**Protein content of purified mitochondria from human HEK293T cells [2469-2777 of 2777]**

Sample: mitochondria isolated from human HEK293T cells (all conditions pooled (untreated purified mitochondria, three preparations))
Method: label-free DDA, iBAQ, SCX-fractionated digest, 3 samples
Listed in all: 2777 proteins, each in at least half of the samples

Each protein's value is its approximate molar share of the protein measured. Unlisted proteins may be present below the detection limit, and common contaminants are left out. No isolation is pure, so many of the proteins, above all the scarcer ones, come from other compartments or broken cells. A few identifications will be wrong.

MICALL1: 3.3 ppm, detected in 2 of 3, usual location: recycling endosome membrane and late endosome membrane; TCAIM: 3.3 ppm, detected in 2 of 3, usual location: mitochondrion; PIGT: 3.3 ppm, detected in 2 of 3, usual location: endoplasmic reticulum; OGFR: 3.3 ppm, usual location: cytoplasm and nucleus; PALS1: 3.3 ppm, usual location: Golgi and cell membrane; NXN: 3.3 ppm, detected in 2 of 3, usual location: cytoplasm and cytosol; CUL1: 3.3 ppm, detected in 2 of 3; SLC27A4: 3.3 ppm, detected in 2 of 3, usual location: endoplasmic reticulum; MYO1E: 3.3 ppm, detected in 2 of 3, usual location: cytoplasm and cytoskeleton; ADAM10: 3.3 ppm, detected in 2 of 3, usual location: cell membrane and Golgi; RAB22A: 3.3 ppm, detected in 2 of 3, usual location: endosome membrane and cell membrane; LRRFIP2: 3.3 ppm, detected in 2 of 3; UBTD2: 3.3 ppm, detected in 2 of 3, usual location: cytoplasm; CCDC85C: 3.3 ppm, detected in 2 of 3, usual location: cell junction and tight junction; SMC1A: 3.2 ppm, detected in 2 of 3, usual location: nucleus and chromosome; FYN: 3.2 ppm, usual location: cytoplasm and nucleus; CLASP2: 3.2 ppm, usual location: cytoplasm and cytoskeleton; PDXP: 3.2 ppm, detected in 2 of 3, usual location: cytoplasm and cytosol; BAG6: 3.2 ppm, detected in 2 of 3, usual location: cytoplasm and cytosol; NUP155: 3.2 ppm, detected in 2 of 3, usual location: nucleus and nuclear pore complex; USP33: 3.2 ppm, detected in 2 of 3, usual location: cytoplasm and perinuclear region; SEC23IP: 3.1 ppm, detected in 2 of 3, usual location: cytoplasmic vesicle and copii-coated vesicle membrane; LRRC1: 3.1 ppm, usual location: cytoplasm and membrane; OSBPL1A: 3.1 ppm, usual location: late endosome; ENPP4: 3.1 ppm, detected in 2 of 3, usual location: cell membrane; SARDH: 3.1 ppm, detected in 2 of 3, usual location: mitochondrion; RAP1GDS1: 3.1 ppm, usual location: cytoplasm and cytosol; NHLRC2: 3.1 ppm, detected in 2 of 3, usual location: cytoplasm and cytosol; RNASEH2A: 3.1 ppm, detected in 2 of 3, usual location: nucleus; AUP1: 3 ppm, detected in 2 of 3, usual location: endoplasmic reticulum and lipid droplet.
MTR: 3 ppm, usual location: cytoplasm; KIF4A: 3 ppm, detected in 2 of 3, usual location: nucleus and cytoplasm; ACAD11: 3 ppm, usual location: peroxisome and mitochondrion; API5: 3 ppm, detected in 2 of 3, usual location: nucleus and cytoplasm; RTCA: 3 ppm, detected in 2 of 3, usual location: nucleus and nucleoplasm; PLEKHA5: 3 ppm, detected in 2 of 3, usual location: cytoplasm; EXOC3: 3 ppm, detected in 2 of 3, usual location: cytoplasm and perinuclear region; GIGYF2: 3 ppm, detected in 2 of 3; ARFGAP3: 3 ppm, detected in 2 of 3, usual location: cytoplasm and Golgi; HUWE1: 3 ppm, usual location: cytoplasm and nucleus; KIF11: 3 ppm, usual location: cytoplasm and cytoskeleton; SF3A1: 3 ppm, detected in 2 of 3, usual location: nucleus; ATG9A: 3 ppm, detected in 2 of 3, usual location: preautophagosomal structure membrane and cytoplasmic vesicle; PLAA: 3 ppm, detected in 2 of 3, usual location: nucleus and cytoplasm; GET3: 2.9 ppm, detected in 2 of 3, usual location: cytoplasm and endoplasmic reticulum; IGF1R: 2.9 ppm, detected in 2 of 3, usual location: cell membrane; DHX15: 2.9 ppm, detected in 2 of 3, usual location: nucleus and nucleolus; SLC4A2: 2.9 ppm, detected in 2 of 3, usual location: apical cell membrane and basolateral cell membrane; SLC15A4: 2.9 ppm, detected in 2 of 3, usual location: lysosome and endosome membrane; ACO1: 2.9 ppm, detected in 2 of 3, usual location: cytoplasm and cytosol; MCM3: 2.9 ppm, usual location: nucleus and chromosome; TP53BP2: 2.9 ppm, detected in 2 of 3, usual location: cytoplasm and perinuclear region; LUZP1: 2.9 ppm, detected in 2 of 3, usual location: cytoplasm and cytoskeleton; NUP205: 2.9 ppm, detected in 2 of 3, usual location: nucleus and nuclear pore complex; DLG3: 2.9 ppm, detected in 2 of 3; STX2: 2.9 ppm, detected in 2 of 3, usual location: membrane; KLC2: 2.9 ppm, detected in 2 of 3, usual location: cytoplasm and cytoskeleton; ADAM9: 2.9 ppm, detected in 2 of 3, usual location: cell membrane and secreted; SMC3: 2.9 ppm, detected in 2 of 3, usual location: nucleus and chromosome; HIP1: 2.8 ppm, detected in 2 of 3, usual location: cytoplasm and nucleus.
SGPL1: 2.8 ppm, detected in 2 of 3, usual location: endoplasmic reticulum; HS1BP3: 2.8 ppm, detected in 2 of 3; ACACA: 2.8 ppm, detected in 2 of 3, usual location: cytoplasm and cytosol; IGF2R: 2.8 ppm, usual location: Golgi and endosome membrane; HGH1: 2.8 ppm, detected in 2 of 3; COMMD9: 2.8 ppm, detected in 2 of 3, usual location: nucleus and cytoplasmic vesicle; AGA: 2.8 ppm, detected in 2 of 3, usual location: lysosome; DNAJC2: 2.8 ppm, detected in 2 of 3, usual location: nucleus and cytoplasm; PLOD3: 2.8 ppm, usual location: rough endoplasmic reticulum and endoplasmic reticulum; MPRIP: 2.8 ppm, detected in 2 of 3, usual location: cytoplasm and cytoskeleton; TCEA1/TCEA2: 2.8 ppm, detected in 2 of 3, usual location: nucleus; NAT14: 2.7 ppm, detected in 2 of 3, usual location: membrane; PPP6R1: 2.7 ppm, detected in 2 of 3, usual location: cytoplasm; SEL1L: 2.7 ppm, detected in 2 of 3, usual location: endoplasmic reticulum; ANK3: 2.7 ppm, detected in 2 of 3, usual location: cytoplasm and cytoskeleton; CGN: 2.7 ppm, detected in 2 of 3, usual location: cell junction and tight junction; DHX36: 2.7 ppm, detected in 2 of 3, usual location: nucleus and cytoplasm; PDCD4: 2.7 ppm, detected in 2 of 3, usual location: nucleus and cytoplasm; EGLN1: 2.7 ppm, detected in 2 of 3, usual location: cytoplasm and nucleus; EPS15: 2.7 ppm, detected in 2 of 3, usual location: cytoplasm and cell membrane; DNAJC10: 2.7 ppm, detected in 2 of 3, usual location: endoplasmic reticulum; STX18: 2.7 ppm, detected in 2 of 3, usual location: endoplasmic reticulum and Golgi; MAP1B: 2.7 ppm, usual location: cytoplasm and cytoskeleton; LGALS3BP: 2.6 ppm, usual location: secreted and extracellular space; WDR41: 2.6 ppm, detected in 2 of 3, usual location: cytoplasm; PELO: 2.6 ppm, detected in 2 of 3, usual location: cytoplasm; SH3GLB2: 2.6 ppm, detected in 2 of 3, usual location: cytoplasm; LSR: 2.6 ppm, usual location: cell membrane and cell junction; MAGED1: 2.6 ppm, detected in 2 of 3, usual location: cytoplasm and cell membrane; IGF2BP2: 2.6 ppm, detected in 2 of 3, usual location: nucleus and cytoplasm.
PXN: 2.6 ppm, detected in 2 of 3, usual location: cytoplasm and cytoskeleton; SKIC2: 2.6 ppm, detected in 2 of 3, usual location: nucleus and cytoplasm; SNX4: 2.6 ppm, detected in 2 of 3, usual location: early endosome membrane; RAP2A: 2.6 ppm, detected in 2 of 3, usual location: midbody and cell projection; NOTCH2: 2.6 ppm, detected in 2 of 3, usual location: cell membrane and nucleus; ARHGEF2: 2.5 ppm, usual location: cytoplasm and cytoskeleton; RAB12: 2.5 ppm, detected in 2 of 3, usual location: recycling endosome membrane and lysosome; INPP5A: 2.5 ppm, usual location: cell membrane and cell projection; FHOD1: 2.5 ppm, detected in 2 of 3, usual location: cytoplasm and cytoskeleton; CYFIP2: 2.5 ppm, usual location: cytoplasm and nucleus; PNPLA8: 2.5 ppm, detected in 2 of 3, usual location: endoplasmic reticulum and mitochondrion; OSBPL9: 2.5 ppm, detected in 2 of 3, usual location: late endosome membrane and Golgi; EXOC8: 2.4 ppm, detected in 2 of 3, usual location: cytoplasm and perinuclear region; CBFB: 2.4 ppm, detected in 2 of 3, usual location: nucleus; MCM5: 2.4 ppm, detected in 2 of 3, usual location: nucleus and chromosome; RANBP6: 2.4 ppm, detected in 2 of 3, usual location: cytoplasm and nucleus; USP7: 2.4 ppm, detected in 2 of 3, usual location: nucleus and cytoplasm; ATXN2: 2.4 ppm, detected in 2 of 3, usual location: cytoplasm; FAF1: 2.4 ppm, detected in 2 of 3, usual location: nucleus; CUL2: 2.4 ppm, detected in 2 of 3, usual location: nucleus; ADCK2: 2.3 ppm, detected in 2 of 3, usual location: mitochondrion and membrane; SLIT2: 2.3 ppm, usual location: secreted; EXOC2: 2.3 ppm, usual location: midbody and midbody ring; STIM1: 2.3 ppm, detected in 2 of 3, usual location: cell membrane and endoplasmic reticulum; FMR1: 2.2 ppm, detected in 2 of 3, usual location: cytoplasm and cytoplasmic ribonucleoprotein granule; EIF2D: 2.2 ppm, detected in 2 of 3, usual location: cytoplasm; PIK3R1: 2.2 ppm, detected in 2 of 3; EIF2AK2: 2.2 ppm, detected in 2 of 3, usual location: cytoplasm and nucleus; FAM120A: 2.2 ppm, detected in 2 of 3, usual location: cytoplasm and cell membrane; ELP2: 2.2 ppm, detected in 2 of 3, usual location: cytoplasm and nucleus.
TM9SF4: 2.2 ppm, detected in 2 of 3, usual location: membrane and Golgi; SMPDL3A: 2.2 ppm, detected in 2 of 3, usual location: secreted; WDFY1: 2.2 ppm, detected in 2 of 3, usual location: early endosome; ANXA1: 2.2 ppm, detected in 2 of 3, usual location: nucleus and cytoplasm; NAA25: 2.2 ppm, detected in 2 of 3, usual location: cytoplasm; ASS1: 2.2 ppm, detected in 2 of 3, usual location: cytoplasm and cytosol; TTK: 2.2 ppm, detected in 2 of 3; CDK16: 2.2 ppm, detected in 2 of 3, usual location: cytoplasm and cytoplasmic vesicle; FNDC3A: 2.2 ppm, detected in 2 of 3, usual location: Golgi; CEP170: 2.2 ppm, detected in 2 of 3, usual location: cytoplasm and cytoskeleton; DCP1A: 2.2 ppm, detected in 2 of 3, usual location: cytoplasm and p-body; STT3B: 2.1 ppm, usual location: endoplasmic reticulum; HAUS4: 2.1 ppm, detected in 2 of 3, usual location: cytoplasm and cytoskeleton; EPN2: 2.1 ppm, detected in 2 of 3, usual location: cytoplasm and cytoplasmic vesicle; FXR2: 2.1 ppm, detected in 2 of 3, usual location: cytoplasm and cytoplasmic ribonucleoprotein granule; NEK3: 2.1 ppm, detected in 2 of 3, usual location: cytoplasm and cell projection; MCM2: 2.1 ppm, usual location: nucleus and chromosome; TPP2: 2.1 ppm, detected in 2 of 3, usual location: cytoplasm and nucleus; ARHGEF1: 2.1 ppm, detected in 2 of 3, usual location: cytoplasm and membrane; PGM2: 2.1 ppm, detected in 2 of 3, usual location: cytoplasm and cytosol; HECTD1: 2.1 ppm, detected in 2 of 3; GPR50: 2 ppm, detected in 2 of 3, usual location: cell membrane and postsynaptic density; EXOC5: 2 ppm, detected in 2 of 3, usual location: cytoplasm and midbody; MACF1: 2 ppm, usual location: cytoplasm and cytoskeleton; MOV10: 2 ppm, detected in 2 of 3, usual location: cytoplasm and p-body; ITGA5: 2 ppm, detected in 2 of 3, usual location: cell membrane and cell junction; SCRN2: 2 ppm, detected in 2 of 3; AADAT: 2 ppm, detected in 2 of 3, usual location: mitochondrion; GALNS: 2 ppm, detected in 2 of 3, usual location: lysosome; SNRNP200: 2 ppm, detected in 2 of 3, usual location: nucleus.
SEC23A: 2 ppm, detected in 2 of 3, usual location: cytoplasmic vesicle and copii-coated vesicle membrane; NDC1: 2 ppm, detected in 2 of 3, usual location: nucleus and nuclear pore complex; AGL: 2 ppm, detected in 2 of 3, usual location: cytoplasm; KIRREL1: 2 ppm, detected in 2 of 3, usual location: cell membrane; BCR: 1.9 ppm, detected in 2 of 3, usual location: postsynaptic density and cell projection; UBAP2: 1.9 ppm, detected in 2 of 3, usual location: nucleus and chromosome; VPS51: 1.9 ppm, detected in 2 of 3, usual location: Golgi and recycling endosome; EXOC1: 1.9 ppm, detected in 2 of 3, usual location: midbody and midbody ring; NHSL3: 1.9 ppm; H1-10: 1.9 ppm, detected in 2 of 3, usual location: nucleus and chromosome; EDC3: 1.8 ppm, detected in 2 of 3, usual location: cytoplasm and p-body; CC2D1A: 1.8 ppm, detected in 2 of 3, usual location: cytoplasm and nucleus; MAP3K7: 1.8 ppm, detected in 2 of 3, usual location: cytoplasm and cell membrane; ATP1A3: 1.8 ppm, detected in 2 of 3, usual location: cell membrane; NOP2: 1.8 ppm, detected in 2 of 3, usual location: nucleus and nucleolus; MTOR: 1.8 ppm, detected in 2 of 3, usual location: lysosome and endoplasmic reticulum; VANGL1: 1.8 ppm, detected in 2 of 3, usual location: cell membrane; PI4KA: 1.8 ppm, usual location: cytoplasm and cell membrane; PPP1R18: 1.8 ppm, detected in 2 of 3, usual location: cytoplasm and cytoskeleton; PTPN13: 1.8 ppm, detected in 2 of 3, usual location: cytoplasm and cytoskeleton; CNOT1: 1.8 ppm, detected in 2 of 3, usual location: cytoplasm and p-body; TCF25: 1.8 ppm, detected in 2 of 3, usual location: nucleus and cytoplasm; NISCH: 1.8 ppm, detected in 2 of 3, usual location: cell membrane and cytoplasm; NCDN: 1.7 ppm, detected in 2 of 3, usual location: cytoplasm and cytosol; SCYL1: 1.7 ppm, detected in 2 of 3, usual location: cytoplasm and cytoskeleton; NEK9: 1.7 ppm, detected in 2 of 3, usual location: cytoplasm and nucleus; PLOD2: 1.7 ppm, detected in 2 of 3, usual location: rough endoplasmic reticulum membrane; HOOK1: 1.7 ppm, detected in 2 of 3, usual location: cytoplasm and cytoskeleton; MINPP1: 1.7 ppm, detected in 2 of 3, usual location: endoplasmic reticulum and secreted; TAOK1: 1.7 ppm, usual location: cytoplasm.
NUP210: 1.7 ppm, detected in 2 of 3, usual location: nucleus and nuclear pore complex; NUP88: 1.7 ppm, detected in 2 of 3, usual location: nucleus and nuclear pore complex; RIPOR1: 1.7 ppm, detected in 2 of 3, usual location: cytoplasm and Golgi; DKC1: 1.7 ppm, detected in 2 of 3, usual location: nucleus and nucleolus; PRKAA2: 1.6 ppm, detected in 2 of 3, usual location: cytoplasm and nucleus; SDF4: 1.6 ppm, detected in 2 of 3, usual location: Golgi and cytoplasm; ANLN: 1.6 ppm, detected in 2 of 3, usual location: nucleus and cytoplasm; CNOT2: 1.6 ppm, detected in 2 of 3, usual location: cytoplasm and nucleus; RNF214: 1.6 ppm, detected in 2 of 3; GRK6: 1.6 ppm, detected in 2 of 3, usual location: membrane; SH3PXD2B: 1.6 ppm, detected in 2 of 3, usual location: cytoplasm and cell projection; IPO8: 1.6 ppm, detected in 2 of 3, usual location: cytoplasm and nucleus; LAMC1: 1.6 ppm, detected in 2 of 3, usual location: secreted and extracellular space; ZWILCH: 1.6 ppm, detected in 2 of 3, usual location: chromosome and centromere; HSPA12A: 1.6 ppm, detected in 2 of 3, usual location: cytoplasm and nucleus; KNTC1: 1.6 ppm, usual location: cytoplasm and nucleus; TCOF1: 1.5 ppm, detected in 2 of 3, usual location: nucleus and nucleolus; GLG1: 1.5 ppm, detected in 2 of 3, usual location: Golgi and cytoplasm; DIP2B: 1.5 ppm, detected in 2 of 3, usual location: cell projection and dendrite; NMD3: 1.5 ppm, detected in 2 of 3, usual location: cytoplasm and nucleus; PLXNA1: 1.5 ppm, detected in 2 of 3, usual location: cell membrane; MIGA1: 1.5 ppm, detected in 2 of 3, usual location: mitochondrion; RFC3: 1.5 ppm, detected in 2 of 3, usual location: nucleus; SDK2: 1.5 ppm, usual location: cell membrane and synapse; OGA: 1.5 ppm, detected in 2 of 3, usual location: nucleus and cytoplasm; ME1: 1.5 ppm, detected in 2 of 3, usual location: cytoplasm; RMC1: 1.4 ppm, detected in 2 of 3, usual location: lysosome and late endosome membrane; OSBPL11: 1.4 ppm, detected in 2 of 3, usual location: late endosome membrane and Golgi; NXF1: 1.4 ppm, detected in 2 of 3, usual location: nucleus and nucleoplasm; PRRC2A: 1.4 ppm, detected in 2 of 3, usual location: cytoplasm and nucleus.
GPC6: 1.4 ppm, detected in 2 of 3, usual location: cell membrane and secreted; HIP1R: 1.4 ppm, detected in 2 of 3, usual location: cytoplasm and perinuclear region; TAOK2: 1.4 ppm, detected in 2 of 3, usual location: cytoplasmic vesicle membrane and cytoplasm; MPP7: 1.4 ppm, detected in 2 of 3, usual location: membrane and lateral cell membrane; PRPF8: 1.4 ppm, detected in 2 of 3, usual location: nucleus; CUL3: 1.4 ppm, detected in 2 of 3, usual location: nucleus and Golgi; C2CD5: 1.4 ppm, detected in 2 of 3, usual location: cytoplasmic vesicle membrane and cytoplasm; DDR2: 1.4 ppm, detected in 2 of 3, usual location: cell membrane; USP19: 1.3 ppm, detected in 2 of 3, usual location: endoplasmic reticulum; DOCK11: 1.3 ppm; RPTOR: 1.3 ppm, detected in 2 of 3, usual location: lysosome and cytoplasm; AMOTL1: 1.3 ppm, detected in 2 of 3, usual location: cell junction and tight junction; PTPRJ: 1.3 ppm, detected in 2 of 3, usual location: cell membrane and cell projection; IPO11: 1.2 ppm, detected in 2 of 3, usual location: cytoplasm and nucleus; ABCC10: 1.2 ppm, usual location: cell membrane and basolateral cell membrane; MCAM: 1.2 ppm, detected in 2 of 3, usual location: membrane; TTF2: 1.2 ppm, detected in 2 of 3, usual location: cytoplasm and nucleus; PTPRA: 1.2 ppm, detected in 2 of 3, usual location: cell membrane and cell junction; TCERG1: 1.2 ppm, detected in 2 of 3, usual location: nucleus; PLCH1: 1.2 ppm, detected in 2 of 3, usual location: cytoplasm and membrane; TBCD: 1.2 ppm, detected in 2 of 3, usual location: cell junction and tight junction; SPTLC2: 1.2 ppm, detected in 2 of 3, usual location: endoplasmic reticulum; TPR: 1.2 ppm, detected in 2 of 3, usual location: nucleus and nuclear pore complex; PRKCA/PRKCB: 1.2 ppm, detected in 2 of 3, usual location: cytoplasm and cell membrane; ANK2: 1.2 ppm, detected in 2 of 3, usual location: cytoplasm and cytoskeleton; TRIOBP: 1.2 ppm, usual location: nucleus and cytoplasm; ERICH5: 1.1 ppm, detected in 2 of 3; ATP13A1: 1.1 ppm, detected in 2 of 3, usual location: endoplasmic reticulum; MMS19: 1.1 ppm, detected in 2 of 3, usual location: nucleus and cytoplasm; TUBGCP2: 1.1 ppm, detected in 2 of 3, usual location: cytoplasm and cytoskeleton.
KIDINS220: 1.1 ppm, detected in 2 of 3, usual location: membrane and late endosome; ITGA6: 1.1 ppm, detected in 2 of 3, usual location: cell membrane; MPDZ: 1 ppm, detected in 2 of 3, usual location: cell membrane and apical cell membrane; RPAP1: 1 ppm, detected in 2 of 3, usual location: nucleus; ITGAV: 1 ppm, detected in 2 of 3, usual location: cell membrane and cell junction; CDC42BPB: 1 ppm, detected in 2 of 3, usual location: cytoplasm and cell membrane; EPS8: 1 ppm, detected in 2 of 3, usual location: cytoplasm and cell cortex; RBM26: 1 ppm, detected in 2 of 3; MARK3: 1 ppm, detected in 2 of 3, usual location: cell membrane and cell projection; UBR4: 1 ppm, detected in 2 of 3, usual location: cytoplasm and cytoskeleton; SYNE2: 0.99 ppm, detected in 2 of 3, usual location: nucleus and sarcoplasmic reticulum membrane; SPECC1: 0.98 ppm, detected in 2 of 3, usual location: nucleus and membrane; ANKLE2: 0.97 ppm, detected in 2 of 3, usual location: endoplasmic reticulum; RAB3GAP2: 0.97 ppm, detected in 2 of 3, usual location: cytoplasm and endoplasmic reticulum; ECE1: 0.96 ppm, detected in 2 of 3, usual location: cell membrane; TRIP12: 0.96 ppm, detected in 2 of 3, usual location: nucleus and nucleoplasm; GTF2I: 0.95 ppm, detected in 2 of 3, usual location: cytoplasm and nucleus; INCENP: 0.92 ppm, detected in 2 of 3, usual location: nucleus and chromosome; RANBP2: 0.92 ppm, usual location: nucleus and nuclear pore complex; TBK1: 0.91 ppm, detected in 2 of 3, usual location: cytoplasm; MCMBP: 0.91 ppm, detected in 2 of 3, usual location: nucleus; EPHB4/EPHB3: 0.91 ppm, detected in 2 of 3, usual location: cell membrane; AKAP13: 0.89 ppm, detected in 2 of 3, usual location: cytoplasm and cytosol; PIK3R4: 0.88 ppm, detected in 2 of 3, usual location: late endosome and cytoplasmic vesicle; EHBP1: 0.87 ppm, detected in 2 of 3, usual location: cytoplasm and membrane; EEA1: 0.86 ppm, detected in 2 of 3, usual location: cytoplasm and early endosome membrane; JAK1: 0.85 ppm, detected in 2 of 3, usual location: endomembrane system; VAC14: 0.8 ppm, detected in 2 of 3, usual location: endosome membrane and microsome membrane; PRR11: 0.8 ppm, detected in 2 of 3, usual location: cytoplasm and nucleus; SUPT16H: 0.74 ppm, detected in 2 of 3, usual location: nucleus and chromosome.
TNPO3: 0.73 ppm, detected in 2 of 3, usual location: nucleus and cytoplasm; CARMIL1: 0.71 ppm, detected in 2 of 3, usual location: cytoplasm and cytoskeleton; LNPEP: 0.71 ppm, detected in 2 of 3, usual location: cell membrane and secreted; CNOT10: 0.7 ppm, detected in 2 of 3, usual location: cytoplasm and nucleus; RADIL: 0.68 ppm, detected in 2 of 3; PKP4: 0.68 ppm, detected in 2 of 3, usual location: cell junction and desmosome; NUP214: 0.66 ppm, detected in 2 of 3, usual location: nucleus and nuclear pore complex; ADGRL2: 0.66 ppm, detected in 2 of 3, usual location: postsynaptic cell membrane; YTHDC2: 0.66 ppm, detected in 2 of 3, usual location: cytoplasm and perinuclear region; PLCB1: 0.65 ppm, detected in 2 of 3, usual location: nucleus and cytoplasm; CLASP1: 0.63 ppm, detected in 2 of 3, usual location: cytoplasm and cytoskeleton; SEC24B: 0.61 ppm, detected in 2 of 3, usual location: cytoplasmic vesicle and copii-coated vesicle membrane; ANKHD1: 0.6 ppm, detected in 2 of 3, usual location: cytoplasm; NEXN: 0.59 ppm, detected in 2 of 3, usual location: cytoplasm and cytoskeleton; FRRS1: 0.58 ppm, detected in 2 of 3, usual location: membrane; ARHGAP5: 0.54 ppm, detected in 2 of 3, usual location: cytoplasm and cell membrane; CLTCL1: 0.52 ppm, detected in 2 of 3, usual location: cytoplasmic vesicle membrane and membrane; CCDC22: 0.52 ppm, detected in 2 of 3, usual location: endosome and cytoplasm; ARHGEF12: 0.51 ppm, detected in 2 of 3, usual location: cytoplasm and membrane; FKBP15: 0.5 ppm, detected in 2 of 3, usual location: cytoplasm and cell projection; NUMA1: 0.43 ppm, detected in 2 of 3, usual location: nucleus and nucleoplasm; PODXL: 0.43 ppm, detected in 2 of 3, usual location: apical cell membrane and cell projection; C17orf75: 0.42 ppm, detected in 2 of 3, usual location: Golgi and cytoplasmic vesicle; ATP13A2: 0.4 ppm, detected in 2 of 3, usual location: lysosome and late endosome membrane; CACNA2D1: 0.38 ppm, detected in 2 of 3, usual location: membrane and cell membrane; MIA2: 0.38 ppm, detected in 2 of 3, usual location: endoplasmic reticulum; HTT: 0.36 ppm, detected in 2 of 3, usual location: cytoplasm and nucleus; USP6NL: 0.34 ppm, detected in 2 of 3, usual location: Golgi and cytoplasmic vesicle; ITPR2: 0.33 ppm, detected in 2 of 3, usual location: endoplasmic reticulum and cytoplasmic vesicle; PSIP1: 0.32 ppm, detected in 2 of 3, usual location: nucleus.
SORT1: 0.29 ppm, detected in 2 of 3, usual location: Golgi and endosome membrane; DHX29: 0.26 ppm, detected in 2 of 3, usual location: cytoplasm; EGFR: 0.24 ppm, detected in 2 of 3, usual location: cell membrane and endoplasmic reticulum; CENPF: 0.24 ppm, detected in 2 of 3, usual location: cytoplasm and perinuclear region; SPG11: 0.13 ppm, detected in 2 of 3, usual location: cytoplasm and cytosol; DNAJB12: 0.12 ppm, detected in 2 of 3, usual location: endoplasmic reticulum and nucleus; TRIO: 0.098 ppm, detected in 2 of 3, usual location: cytoplasm and cell projection; VPS13C: 0.084 ppm, detected in 2 of 3, usual location: mitochondrion and lipid droplet; LRP1: 0.067 ppm, detected in 2 of 3, usual location: cell membrane and membrane.